**LOC100798125 (Importin subunit alpha) in Glycine max**

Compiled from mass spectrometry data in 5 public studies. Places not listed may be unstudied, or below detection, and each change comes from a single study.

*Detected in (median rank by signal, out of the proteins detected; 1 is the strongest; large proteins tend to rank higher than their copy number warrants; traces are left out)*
- seed	rank 1800 of 3500 (1 study)
- leaf	rank 2900 of 7200 (1 study)
- alternative protein food	rank 2300 of 4300 (1 study)
- radicle	rank 2100 of 3100 (1 study)
- root	rank 3100 of 5500 (1 study)